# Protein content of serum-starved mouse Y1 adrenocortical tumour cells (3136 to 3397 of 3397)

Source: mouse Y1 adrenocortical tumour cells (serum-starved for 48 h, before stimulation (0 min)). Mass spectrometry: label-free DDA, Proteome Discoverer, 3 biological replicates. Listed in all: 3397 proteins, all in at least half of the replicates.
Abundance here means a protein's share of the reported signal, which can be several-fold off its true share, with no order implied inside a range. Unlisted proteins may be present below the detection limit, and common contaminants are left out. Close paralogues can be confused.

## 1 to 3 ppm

- Abca2
- Abcd4
- Abhd17b
- Acyp1
- Ago2
- Ahdc1
- Akr1c13
- Aldh16a1
- Angptl2
- Ankle2
- Ankrd13a
- Arfgap3
- Arpin
- Atg4b
- Atp13a3
- Atp7a
- B4gat1
- Baiap2l1
- Brcc3
- Brd2
- Brd7
- Brpf1
- Bspry
- Cactin
- Cadm4
- Carmil1
- Ccdc12
- Ccdc91
- Ccn1
- Cdc16
- Cdc42bpb
- Cdk1
- Cdk5
- Cep170
- Cep55
- Champ1
- Chd2
- Chmp5
- Chordc1
- Clasp2
- Clip2
- Cmss1
- Cnot3
- Cnot9
- Crot
- Csf1
- Csgalnact2
- Csnk1d
- Cwc22
- Dcaf8
- Dctn5
- Ddx28
- Denr
- Dera
- Dis3
- Dnaaf5
- Dnah17
- Dnttip1
- Dtd1
- Dtd2
- Dtx3l
- Dus3l
- Dync1li2
- Ehmt2
- Env
- Eogt
- Ephb4
- Eppk1
- Exoc1
- Exoc7
- Fam91a1
- Fhl3
- Fndc3b
- Fnta
- Frmd5
- Fut11
- Fyco1
- Gak
- H2ac21
- Hdac3
- Higd2a
- Hspa1b
- Hspa2
- Il6st
- Impact
- Ipo11
- Iqgap2
- Kif3a
- Lig3
- Lmcd1
- Lrch2
- Lrrc8d
- Map2k3
- Map4k4
- Mcm3ap
- Mdp1
- Me3
- Meaf6
- Mettl16
- Mgme1
- Mical2
- Mki67
- Mlf2
- Mmp14
- Mpdz
- Mphosph8
- Mrfap1
- Mrm2
- Msi2
- Msrb3
- Mtfmt
- Mtg1
- Mtrf1l
- Nbn
- Ndufaf6
- Nom1
- Nosip
- Npc1
- Nubp1
- Nudt19
- Otud4
- P3h2
- P3h4
- Paxbp1
- Pcm1
- Peak1
- Pet117
- Pex1
- Pkn2
- Podxl
- Polr2d
- Polr2g
- Polr2j
- Polr2m
- Ppp1r10
- Ppp3ca
- Ppp4c
- Ppp6c
- Ppt2
- Psmd10
- Psme4
- Ptgr2
- Pxylp1
- Rab2b
- Rabgap1
- Rai14
- Rbm42
- Rbm45
- Rfc2
- Rhbdd1
- Rps19bp1
- Rras
- Rrp1
- Sap130
- Sap30
- Scai
- Scoc
- Sema3a
- Sema4b
- Serpine1
- Slc25a19
- Slc6a8
- Smpd1
- Smpdl3b
- Spin1
- Stag1
- Stat5a
- Stat6
- Steap2
- Strn4
- Sumf1
- Sumo3
- Supv3l1
- Tars3
- Tbcd
- Tmem168
- Tmem59
- Tmf1
- Tpst1
- Tpx2
- Trim24
- Trim56
- Trmu
- Tsen34
- Tspyl2
- Ttc1
- Txnrd2
- Ube2d2
- Ubr2
- Ugp2
- Uhrf2
- Urb1
- Usp30
- Utp25
- Vps16
- Vps26c
- Vps35l
- Vps41
- Vrk3
- Wdr11
- Wdr45b
- Wdr91
- Ythdf1
- Zc3hc1
- Znf148

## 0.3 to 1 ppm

- 4930486L24Rik
- Atxn3
- Cast
- Ccnt1
- Cdkn2aip
- Cox17
- Cr1l
- Cstf2t
- Custos
- Cyrib
- Eif4g3
- Enpp5
- Erbin
- Fam98a
- Fgf2
- Ftl1
- Gatb
- Ggt7
- Gls2
- Gopc
- Gtf3c2
- Impdh1
- Incenp
- Kat7
- Klc1
- Klc3
- Lrif1
- Med14
- Mettl13
- Mustn1
- Nrp2
- Pgm3
- Pign
- Polrmt
- Qrich1
- Rfx1
- Ring1
- Rps6ka1
- Sdcbp
- Sec61a2
- Slc25a25
- Specc1
- Stim2
- Supt20h
- Tacc1
- Tmem63b
- Tprkb
- Trappc6b
- Wnk1
- Xdh

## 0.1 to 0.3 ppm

- Dhx32
- Gtf3c4
- Plcb3
- Plxna1
- Rbms2
- Sfxn5
- Spen